## Macaca fascicularis SPCS2 – Signal peptidase complex subunit 2

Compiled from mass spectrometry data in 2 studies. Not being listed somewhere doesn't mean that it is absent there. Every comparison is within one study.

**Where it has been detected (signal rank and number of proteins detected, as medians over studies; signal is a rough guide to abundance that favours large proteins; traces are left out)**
  liver — no. 1100 of 4300 (1 study)
  cerebral cortex — no. 2500 of 5300 (1 study)
  spinal cord — no. 2800 of 5200 (1 study)